## LOC100818771 (UDP-glucuronate decarboxylase) in Glycine max

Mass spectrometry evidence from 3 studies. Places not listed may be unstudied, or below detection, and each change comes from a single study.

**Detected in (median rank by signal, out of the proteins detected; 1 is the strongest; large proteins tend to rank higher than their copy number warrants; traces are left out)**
- seed	no. 2100 of 3500 (1 study)
- radicle	no. 2000 of 3100 (1 study)
- alternative protein food	no. 2600 of 4300 (1 study)